== HexCer 26:0;O ==

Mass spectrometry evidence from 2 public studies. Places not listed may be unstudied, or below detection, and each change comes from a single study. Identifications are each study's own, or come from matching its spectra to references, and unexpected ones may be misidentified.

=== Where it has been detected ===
epididymal adipose tissue (Mus musculus) | 1 study
cerebral cortex (Mus musculus) | 1 study
liver (Mus musculus) | 1 study
skeletal muscle (Mus musculus) | 1 study

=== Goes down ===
cerebral cortex of male C57BL/6J mice | aged (112 weeks) vs young (8 weeks) | 2.2× (n=5)